## Rattus norvegicus Ribonuclease P/MRP subunit p30 (Rpp30)

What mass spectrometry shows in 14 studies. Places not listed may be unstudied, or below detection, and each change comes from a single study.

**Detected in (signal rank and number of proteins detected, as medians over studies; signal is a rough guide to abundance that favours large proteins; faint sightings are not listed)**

  heart primordium | no. 1700 of 7200 (1 study)
  INS-1E cells | no. 2100 of 10000 (1 study)
  primitive heart tube | no. 1800 of 7100 (1 study)
  astrocytes | no. 1500 of 3700 (1 study)
  PC12 cells | no. 1600 of 3900 (1 study)
  RCS cells | no. 1600 of 3400 (1 study)
  thymus | no. 1700 of 3800 (1 study)
  cultured neuronal cells | no. 2500 of 6300 (1 study)
  R28 cells | no. 2100 of 4200 (1 study)
  INS-1 cells | no. 2600 of 5000 (1 study)
  bone marrow mesenchymal stromal cells | no. 3400 of 7300 (1 study)
  testis | no. 3300 of 5600 (1 study)
  neurointermediate lobe of pituitary | no. 3800 of 7400 (2 studies, 3600 to 4100)
  NR8383 cells | no. 3600 of 6000 (1 study)

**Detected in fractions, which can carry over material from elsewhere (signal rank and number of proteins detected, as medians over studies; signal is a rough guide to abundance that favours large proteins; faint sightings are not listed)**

  INS-1E cells, nucleus | no. 720 of 9300 (1 study)
  INS-1E cells, membranes | no. 1700 of 9300 (1 study)

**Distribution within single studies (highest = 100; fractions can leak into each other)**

  fractions of INS-1E cells: nucleus 100, membranes 20, whole 16, cytoplasm 8

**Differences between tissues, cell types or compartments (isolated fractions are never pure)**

  cytoplasm vs total lysate, in Rattus norvegicus INS-1E cells: 2.5-fold lower (n=3)
  nucleus vs total lysate, in Rattus norvegicus INS-1E cells: 5.5-fold higher (n=3)